== Dipeptide ABC transporter-periplasmic binding protein (dppA-III), Pseudomonas putida ==

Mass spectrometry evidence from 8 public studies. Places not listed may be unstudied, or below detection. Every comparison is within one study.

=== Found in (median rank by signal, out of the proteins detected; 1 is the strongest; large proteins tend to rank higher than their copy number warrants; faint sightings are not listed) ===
- cultured cells	#510 of 2100 (8 studies, middle half 210 to 560)

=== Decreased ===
- L-malate added to D-alanine vs D-alanine alone — engineered Pseudomonas putida KT2440 strain grown in M9 minimal medium — 1.6-fold (n=3)
- p-coumarate added to D-alanine and L-malate vs D-alanine and L-malate alone — engineered Pseudomonas putida KT2440 strain grown in M9 minimal medium — 1.6-fold (n=3)
- isoprenol vs no isoprenol — Pseudomonas putida KT2440 strain HGL0500 cultured in M9 glucose medium — 1.6-fold (n=3)
- isoprenol vs no isoprenol — Pseudomonas putida KT2440 strain HGL0638 cultured in M9 glucose medium — 2.5-fold (n=3)
- isoprenol vs no isoprenol — Pseudomonas putida KT2440 strain HGL0640 cultured in M9 glucose medium — 2.1-fold (n=3)
- 50 uM PQQ vs DMSO, start-phase culture — Pseudomonas putida KT2440 cells — 1.9-fold (n=4)